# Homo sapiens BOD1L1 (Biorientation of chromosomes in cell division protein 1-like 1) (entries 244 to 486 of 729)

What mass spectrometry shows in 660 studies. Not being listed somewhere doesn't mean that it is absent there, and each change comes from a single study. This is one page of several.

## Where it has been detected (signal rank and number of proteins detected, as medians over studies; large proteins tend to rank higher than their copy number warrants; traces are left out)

• skin-derived mast cells: rank 2200 of 4100 (1 study)
• PSN1 cells: rank 3200 of 8900 (1 study)
• CD4+ T cells: rank 3000 of 7700 (3 studies, 1900 to 4400)
• iPSC-derived myoblasts: rank 2600 of 5700 (1 study)
• peripheral blood leukocytes: rank 2200 of 4100 (1 study)
• low-density neutrophils: rank 1900 of 3200 (1 study)
• lung: rank 3200 of 8800 (3 studies, 2000 to 4600)
• SW620 cells: rank 2800 of 6700 (4 studies, 1700 to 3400)
• cultured cancer cells: rank 3100 of 8300 (1 study)
• Huh7 cells: rank 3000 of 7500 (8 studies, middle half 1800 to 4100)
• skeletal muscle fibers: rank 1700 of 2400 (1 study)
• iPSC-derived astrocytes (Homo sapiens with JC polyomavirus): rank 3000 of 7600 (1 study)
• dermal microvascular endothelial cells: rank 2800 of 6700 (2 studies, 2700 to 2900)
• SW480 and SW620 cells: rank 2100 of 3700 (1 study)
• K562 cells: rank 2900 of 7000 (15 studies, middle half 1600 to 4400)
• Caco-2 cells: rank 2900 of 6800 (3 studies, 790 to 3300)
• Calu-3 cells (Homo sapiens with Severe acute respiratory syndrome coronavirus 2): rank 3000 of 7400 (3 studies, 2600 to 5100)
• CD3+ T cells: rank 2000 of 3100 (1 study)
• cancer-associated fibroblasts: rank 2800 of 6400 (1 study)
• PC-3 cells: rank 3100 of 7500 (5 studies, 2600 to 5400)
• neural stem cell spheroids: rank 1800 of 2600 (1 study)
• EBC-1 cells: rank 3000 of 7100 (1 study)
• DLD-1 cells: rank 2900 of 6600 (5 studies, 1800 to 5400)
• glioblastoma cells: rank 3300 of 8700 (2 studies, 1900 to 4700)
• kidney organoids: rank 2100 of 3500 (1 study)
• DKFZ-BT40 cells: rank 2700 of 5600 (1 study)
• Kasumi-1 cells: rank 2400 of 4500 (3 studies, 1100 to 2500)
• synovial membrane: rank 3000 of 7000 (1 study)
• acute myeloid leukemia cells: rank 2400 of 4300 (1 study)
• 451Lu cells: rank 2300 of 4000 (1 study)
• MelJuso cells: rank 2100 of 3400 (1 study)
• adipose tissue mast cells: rank 2000 of 3000 (1 study)
• A2780 cells: rank 3200 of 7600 (2 studies, 2600 to 3700)
• meibomian gland carcinoma cells: rank 2200 of 3800 (1 study)
• SKOV3-IP1 cells: rank 2900 of 6300 (1 study)
• AC16 cells: rank 3000 of 6500 (2 studies, 2700 to 3200)
• head and neck squamous cell carcinoma tumor: rank 3500 of 9200 (1 study)
• Burkitt lymphoma tumor: rank 2600 of 4900 (1 study)
• MDA-MB-468 cells: rank 2900 of 6200 (4 studies, 2600 to 3100)
• SaOS-2 cells: rank 2700 of 5400 (2 studies, 2400 to 3000)
• iPS cells: rank 2300 of 3800 (4 studies, 1000 to 4100)
• KG-1 cells: rank 2900 of 6000 (1 study)
• pericytes: rank 3000 of 6500 (1 study)
• conventional CD4+ T cells: rank 2000 of 3000 (1 study)
• A431 cells: rank 3300 of 8000 (2 studies, 2400 to 4300)
• HEK293T cells (Homo sapiens with Severe acute respiratory syndrome coronavirus 2): rank 2700 of 5200 (1 study)
• thymus: rank 2100 of 3100 (1 study)
• SK-MEL-147 cells: rank 3400 of 8000 (1 study)
• medulloblastoma: rank 3300 of 7700 (2 studies, 2700 to 3900)
• UM-UC-3 cells: rank 2700 of 5200 (1 study)
• Ramos cells: rank 2800 of 5500 (4 studies, 280 to 3400)
• craniopharyngioma: rank 2800 of 5300 (1 study)
• gastric cancer cell lines: rank 3300 of 7500 (1 study)
• MV4-11 cells: rank 3100 of 6700 (5 studies, 1000 to 4300)
• LP-1 cells: rank 3500 of 8100 (1 study)
• esophagus: rank 3000 of 6000 (1 study)
• dermal fibroblasts: rank 2900 of 5900 (1 study)
• liver sinusoidal endothelial cells: rank 3200 of 6800 (1 study)
• COR-L24 cells: rank 3600 of 8500 (1 study)
• HepG2 cells: rank 3300 of 7200 (15 studies, middle half 1900 to 3900)
• iPSC-derived cardiomyocytes: rank 4100 of 11000 (1 study)
• hepatic progenitor cells: rank 2300 of 3400 (1 study)
• HUVEC: rank 3600 of 8500 (3 studies, 520 to 5000)
• iPSC-derived neurons: rank 3300 of 7400 (4 studies, 2400 to 5600)
• HCT116 cells: rank 3100 of 6300 (15 studies, middle half 2200 to 3600)
• glioma stem cells: rank 3600 of 8500 (2 studies, 2400 to 4800)
• induced regulatory T cells: rank 2300 of 3500 (1 study)
• OV81.2 cells: rank 3300 of 7200 (1 study)
• HSC-6 cells: rank 2200 of 3200 (1 study)
• Caco-2 cells (Homo sapiens with Severe acute respiratory syndrome coronavirus 2): rank 2900 of 5200 (3 studies, 2400 to 3100)
• HAP1 cells: rank 3300 of 7100 (10 studies, middle half 1700 to 3600)
• skin tumor: rank 3200 of 6500 (1 study)
• SK-N-BE(2) cells: rank 3200 of 6600 (2 studies, 1700 to 4800)
• T47D cells: rank 3000 of 5600 (3 studies, 2700 to 3100)
• iPSC-derived podocytes: rank 2300 of 3400 (1 study)
• T cells: rank 2500 of 4000 (3 studies, 810 to 2700)
• A549-ACE2 cells (Homo sapiens with Severe acute respiratory syndrome coronavirus 2): rank 3000 of 5700 (3 studies, 670 to 3900)
• kidney: rank 3200 of 6400 (1 study)
• RPMI-8226 cells: rank 3200 of 6200 (2 studies, 2500 to 3900)
• melanoma cells: rank 3500 of 7400 (1 study)
• intermediate monocytes: rank 2600 of 4100 (1 study)
• metastatic pancreatic ductal adenocarcinoma tumor: rank 3400 of 7000 (1 study)
• U251 cells: rank 3400 of 6600 (2 studies, 3200 to 3500)
• WaGa cells (Homo sapiens with Merkel cell polyomavirus): rank 2700 of 4200 (1 study)
• colon organoids: rank 3000 of 5400 (2 studies, 2200 to 3900)
• A549-ACE2 cells: rank 3100 of 5700 (3 studies, 660 to 3900)
• C-28/I2 cells: rank 2600 of 3800 (1 study)
• PeTa cells: rank 2500 of 3700 (1 study)
• prostate cancer cells: rank 3200 of 5800 (2 studies, 1400 to 5000)
• cerebral organoids: rank 3400 of 6500 (6 studies, 1800 to 4400)
• tumor pericytes: rank 3100 of 5600 (1 study)
• ERα-CALUX cells: rank 2900 of 4700 (1 study)
• lymphoma cell lines: rank 4000 of 9100 (1 study)
• HEK293 Flp-In cells: rank 3900 of 8400 (1 study)
• EGI-1 cells: rank 3200 of 5800 (1 study)
• KMS-34 cells: rank 2900 of 4700 (1 study)
• trophoblast stem cells: rank 2800 of 4400 (1 study)
• HMC3 cells: rank 3800 of 8100 (2 studies, 3500 to 4100)
• neural progenitor cells: rank 3600 of 7300 (3 studies, 1100 to 3800)
• OECM-1 cells: rank 3500 of 6700 (1 study)
• chronic lymphocytic leukemia cells: rank 2700 of 4000 (2 studies, 2600 to 2800)
• THP-1 cells (Homo sapiens with Semliki Forest virus): rank 3000 of 4900 (1 study)
• PANC-1 cells: rank 3800 of 7800 (3 studies, 3000 to 5400)
• blood neutrophils: rank 2800 of 4400 (2 studies, 2500 to 3200)
• RPE1 cells: rank 3100 of 5100 (2 studies, 2900 to 3300)
• colorectal cancer organoids: rank 3400 of 6300 (2 studies, 2500 to 4400)
• medulloblastoma tumor: rank 3900 of 8300 (1 study)
• EA.hy926 cells: rank 3900 of 7900 (2 studies, 3100 to 4600)
• iPSC-derived dopaminergic neurons: rank 4100 of 8800 (1 study)
• NCI-H1975 cells: rank 3900 of 7900 (1 study)
• skin fibroblasts: rank 3500 of 6500 (2 studies, 2100 to 5000)
• BLM cells: rank 3900 of 7700 (1 study)
• A375R cells: rank 3300 of 5600 (1 study)
• HUVEC-CS cells: rank 3400 of 5900 (1 study)
• BT-474 cells: rank 3300 of 5600 (3 studies, 3200 to 4600)
• breast tumor: rank 3700 of 6700 (1 study)
• DKFZ-BT66 cells: rank 3400 of 5700 (1 study)
• SK-MEL-2 cells: rank 3600 of 6600 (1 study)
• SK-MEL-239 cells: rank 3100 of 4700 (1 study)
• low-grade serous ovarian carcinoma cell lines: rank 3400 of 5500 (1 study)
• iPSC-derived cortical neurons: rank 3400 of 5500 (2 studies, 3200 to 3600)
• neurons: rank 3500 of 5800 (1 study)
• mobilized peripheral blood CD34+ cells: rank 4200 of 8300 (1 study)
• MFM223 and MDA-MB-231 cells: rank 3800 of 6900 (1 study)
• Calu-3 cells: rank 3900 of 7400 (2 studies, 2800 to 5100)
• MCF10A cells: rank 3900 of 7200 (5 studies, 2700 to 5100)
• HBEC3-KT cells: rank 3100 of 4600 (1 study)
• colon: rank 3200 of 4800 (1 study)
• 2-cell embryo: rank 3600 of 6100 (1 study)
• Ewing sarcoma xenograft tumors (Homo sapiens with Mus musculus): rank 3500 of 5600 (1 study)
• SW480 cells: rank 3900 of 6900 (7 studies, 1600 to 5200)
• bladder cancer cell lines: rank 3300 of 4900 (1 study)
• SK-BR-3 cells: rank 3500 of 5700 (2 studies)
• breast: rank 3800 of 6600 (2 studies, 2500 to 5100)
• BJ-5ta cells: rank 3800 of 6400 (1 study)
• HMy2.C1R cells: rank 4200 of 7700 (1 study)
• pancreatic cancer cells: rank 3800 of 6300 (3 studies, 2700 to 4100)
• double-positive cells: rank 3700 of 5800 (1 study)
• leukemic stem/progenitor cells: rank 4300 of 7800 (1 study)
• Flp-In 293 cells: rank 4300 of 7700 (1 study)
• H1299 cells: rank 4300 of 7500 (2 studies, 3500 to 5000)
• aortic smooth muscle cells: rank 3600 of 5300 (1 study)
• placenta barrier model: rank 4200 of 7200 (1 study)
• cortical organoids: rank 3700 of 5400 (2 studies, 3300 to 4100)
• ovarian tumor: rank 4300 of 7300 (3 studies, 3600 to 4400)
• CD8+ CAR-T cells: rank 4100 of 6400 (1 study)
• H460 cells: rank 4100 of 6500 (1 study)
• LNCaP cells: rank 4100 of 6500 (4 studies, 2100 to 5300)
• colorectal tumor: rank 4600 of 8000 (2 studies, 3500 to 5700)
• cerebral cortex: rank 3800 of 5600 (1 study)
• induced hepatocytes: rank 3900 of 5900 (1 study)
• NCI-H292 cells: rank 4000 of 6000 (1 study)
• HT-29 cells: rank 4700 of 8300 (4 studies, 320 to 5200)
• H441 cells: rank 4600 of 7600 (3 studies, 1700 to 4900)
• QBI-293 cells: rank 4400 of 7000 (1 study)
• iPSC-derived endothelial cells: rank 4400 of 6700 (1 study)
• prostate cancer organoids: rank 4500 of 7100 (1 study)
• HFF-1 cells: rank 4500 of 7200 (2 studies, 3500 to 5500)
• cholangiocytes: rank 4600 of 7500 (1 study)
• OV231 cells: rank 4500 of 7200 (1 study)
• KM12C cells: rank 4400 of 6800 (1 study)
• RCC4 cells: rank 4400 of 6300 (1 study)
• pancreas: rank 4300 of 6200 (1 study)
• SW1463 cells: rank 5100 of 8600 (1 study)
• BE(2)-C cells: rank 4800 of 7400 (1 study)
• iPSC-derived macrophages: rank 5600 of 9100 (1 study)
• articular chondrocytes: rank 5100 of 7200 (1 study)
• NCI-H660 cells: rank 6200 of 9500 (1 study)

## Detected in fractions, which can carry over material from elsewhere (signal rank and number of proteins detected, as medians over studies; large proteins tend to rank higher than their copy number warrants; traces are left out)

• Huh7 cells, nucleus: rank 51 of 4200 (1 study)
• fibroblasts, nucleus (Homo sapiens with Murine respirovirus): rank 240 of 6600 (1 study)
• fibroblasts, nucleus: rank 250 of 6600 (1 study)
• Huh7 cells, cytoplasm: rank 830 of 5700 (1 study)
• HEK293 cells, nucleoplasm: rank 670 of 3400 (1 study)
• HEK293T cells, REEP5-positive ER membrane vesicles: rank 720 of 3700 (1 study)
• HEK293 cells, chromatin: rank 990 of 4500 (1 study)
• KBM-7 cells, chromatin: rank 840 of 3200 (1 study)
• K562 cells, NP-40-soluble fraction: rank 1100 of 5400 (1 study)
• fibroblasts, organelles: rank 1500 of 6700 (1 study)
• HEK293T cells, microsomes: rank 1600 of 6400 (1 study)
• LS1034 cells, culture medium: rank 1600 of 5700 (1 study)
• fibroblasts, cytosol: rank 1700 of 6100 (1 study)
• fibroblasts, organelles (Homo sapiens with Murine respirovirus): rank 1900 of 6700 (1 study)

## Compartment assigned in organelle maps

• chromatin: U2OS cells, CFBE41o- cells
• nucleus: NCI-H1568 cells, NCI-H1975 cells, NCI-H2009 cells, NCI-H727 cells, U2OS cells, HEK293 cells

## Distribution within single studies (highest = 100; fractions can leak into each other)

• autonomic ganglia cancer cell lines 100, bone cancer cell lines 80, haematopoietic and lymphoid cancer cell lines 78, urinary tract cancer cells 75, down to large intestine cancer cell lines 43
• SUM185PE cells 100, HCC1599 cells 78, MDA-MB-453 cells 72, MDA-MB-231 cells 69, down to HCC2157 cells 32
• induced pluripotent stem cells 100, HT-29 cells 83, RKO cells 40
• SKM-1 cells 100, NB4 cells 98, OCI-AML3 cells 86, PL-21 cells 80, down to KG-1 cells 26
• SU.86.86 cells 100, KYSE-270 cells 80, TT cells 70, COR-L24 cells 44
• Panc 10.05 cells 100, AsPC-1 cells 97, MIA PaCa-2 cells 84, HPAC cells 81, down to PANC-1 cells 38
• fractions of neural stem cells: nucleus 100, whole 52, cytosol 33
• NOMO-1 cells 100, MOLM-16 cells 54, K562 cells 41
• fractions of HEK293T cells: REEP5-positive ER membrane vesicles 100, whole 74, microsomes 57
• fractions of HEK293T cells: whole 100, SEC61b-positive ER membrane vesicles 69, microsomes 54

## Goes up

• primary human brain astrocytes cultured from healthy cortical tissue | HIV-1 and SARS-CoV-2 co-infection vs mock | 1.3× (n=3)
• chromatin fraction of human BLaER1 cells | 24 h after induction vs uninduced, both DMSO vehicle | 2.1× (n=3)
• primary normal human bronchial epithelial cells (NHBE) grown in culture | DZNep vs vehicle, SARS-CoV-2 infected | 2× (n=6)
• human HFF-1 foreskin fibroblasts | HCMV infection (48 h) vs mock, in wild-type cells | 1.6× (n=4)
• human induced pluripotent stem cells 201B7 vs human dermal fibroblasts HDF1388 in culture | iPSC 201B7 vs parental dermal fibroblasts | 1.9× (n=3)
• human K029A melanoma cells | chronic BRAF-inhibitor resistant vs parental, both DMSO-treated | 1.9× (n=3)
• human MDA-MB-231 breast cancer cells vs human MCF-10A breast epithelial cells | MDA-MB-231 triple-negative breast cancer cells vs non-tumorigenic MCF-10A cells | 2.4× (n=9)

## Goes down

• human 22Rv1 prostate cancer cells | PeS-9 (4 µM, 4 h) vs DMSO vehicle | 2.4× (n=3)
• human 22Rv1 prostate cancer cells | PeS-9 (4 µM, 48 h) vs DMSO vehicle | 3.3× (n=3)
• human A549 lung carcinoma cells (lysate) | actinomycin D + nutlin-3a vs untreated | 4.4× (n=3)
• primary B cells isolated from human peripheral blood and cultured | EBV infection (4 days) vs uninfected | 1.5× (n=3)
• primary B cells isolated from human peripheral blood and cultured | EBV infection (7 days) vs uninfected | 1.7× (n=3)
• primary B cells isolated from human peripheral blood and cultured | EBV infection (14 days) vs uninfected | 1.9× (n=3)
• primary B cells isolated from human peripheral blood and cultured | EBV infection (28 days) vs uninfected | 1.8× (n=3)
• purified blood neutrophil granulocytes from humans | leukocyte adhesion deficiency vs healthy | 3.1× (n=3)
• brain organoids derived from human induced pluripotent stem cells | prototypic OROV BeAn infection vs mock | 1.8× (n=3)
• 10-week cortical organoids differentiated from human induced pluripotent stem cells vs human induced pluripotent stem cells (UCLiOO017-A-1 line) | cortical organoids (IDMA medium) vs undifferentiated iPSCs | 8× (n=3)
• human gingival fibroblasts cultured in vitro | HSV-1 infection 48 h vs 0 h | 1.9× (n=3)
• human HEK293T cells | chronic heat stress 39 °C for 4 days vs 37 °C, wild type | 1.6× (n=3)
• human HEK293T cells | chronic heat stress 39 °C for 4 days vs 37 °C, Hsp90α knockout | 1.6× (n=3)
• human HEK293T cells | MG132 vs DMSO in complete medium | 1.5× (n=4)
• human HEK293T cells | MG132 vs DMSO in cysteine-free medium | 1.6× (n=4)
• induced hepatocytes differentiated from human iPSCs in culture vs human induced pluripotent stem cells | induced hepatocytes vs iPSCs, both control | 1.8× (n=5)
• human hiPSC-derived Ngn2-induced neurons vs human hiPSCs | Ngn2-induced neurons (18 days) vs hiPSCs | 1.9× (n=2)
• H9 human embryonic stem cells differentiating into induced neurons by NGN2 induction | day 1 vs day 0 of neuronal differentiation | 1.3× (n=2)
• H9 human embryonic stem cells differentiating into induced neurons by NGN2 induction | day 2 vs day 0 of neuronal differentiation | 1.5× (n=2)
• H9 human embryonic stem cells differentiating into induced neurons by NGN2 induction | day 4 vs day 0 of neuronal differentiation | 1.4× (n=2)
• H9 human embryonic stem cells differentiating into induced neurons by NGN2 induction | day 6 vs day 0 of neuronal differentiation | 1.6× (n=2); this study has 3 more such comparisons
• human iPSC-derived NGN2-induced glial-free excitatory neurons (igNeurons) differentiated from iPSCs | day 40 neurons vs undifferentiated iPSCs | quantified only in iPSC day 0 (n=3)
• human iPSC-derived cells carrying doxycycline-inducible NGN2, cultured feeder-free | day 7 of neuronal induction vs undifferentiated iPSCs | 2.5× (n=3)
• human iPSC-derived cells carrying doxycycline-inducible NGN2, cultured feeder-free | day 14 of neuronal induction vs undifferentiated iPSCs | 3.2× (n=3)
• human iPSC-derived cardiomyocytes | day 60 vs day 5 of maturation, wild type | quantified only in WT day 5 (n=3)
• human induced pluripotent stem cells differentiated into keratinocytes in culture | day 17 of differentiation vs day 0 | 1.7× (n=5)
• human KOLF2.1J iPSCs differentiated into neurons in culture | day 10 of neuronal differentiation vs undifferentiated iPSCs | 1.7× (n=5)
• human KOLF2.1J iPSCs differentiated into neurons in culture | day 14 of neuronal differentiation vs undifferentiated iPSCs | 2× (n=5)
• human KOLF2.1J iPSCs differentiated into neurons in culture | day 21 of neuronal differentiation vs undifferentiated iPSCs | 2.3× (n=5)
• human KOLF2.1J iPSCs differentiated into neurons in culture | day 28 of neuronal differentiation vs undifferentiated iPSCs | 2.3× (n=5)
• human NGN3-inducible iPSC-derived neurons (NGN3m line) differentiated in culture | day 5 vs day 0 of doxycycline-induced NGN3 differentiation | 1.9× (n=3)
• human NGN3-inducible iPSC-derived neurons (NGN3m line) differentiated in culture | day 5 vs day 3 of doxycycline-induced NGN3 differentiation | 2.2× (n=3)
• human iPSC-derived (KOLF2.1J) neurons differentiated for 21 days | HSV-1 (MOI 0.1, 5 days) vs mock infection | 2× (n=3)
• human iPSC-derived (KOLF2.1J) neurons differentiated for 21 days | HSV-1 (MOI 1, 5 days) vs mock infection | 2.2× (n=3)
• human Ff-I01 iPSCs differentiated into hepatocyte-like cells in 2D culture | day 4 of differentiation vs day 0 iPSCs | 1.6× (n=2)
• human Ff-I01 iPSCs differentiated into hepatocyte-like cells in 2D culture | day 11 of differentiation vs day 0 iPSCs | 1.3× (n=3)
• human Ff-I01 iPSCs differentiated into hepatocyte-like cells in 2D culture | day 13 of differentiation vs day 0 iPSCs | 1.6× (n=3)
• human Ff-I01 iPSCs differentiated into hepatocyte-like cells in 2D culture | day 17 of differentiation vs day 0 iPSCs | 1.6× (n=2)
• human Ff-I01 iPSCs differentiated into hepatocyte-like cells in 2D culture | day 21 of differentiation vs day 0 iPSCs | 2.1× (n=3)
• human jejunal enteroids derived from adult stem cells | apical-out suspension culture vs Matrigel culture, both in differentiation medium for 6 days | 2.3× (n=4)
• human LNCaP cells grown in charcoal-stripped serum medium | 10 nM R1881 vs ethanol vehicle | 1.5× (n=3)
• monocyte-derived myeloid cells from healthy human blood donors vs monocytes from healthy human blood donors | M1 macrophages vs monocytes | 2.4× (n=3)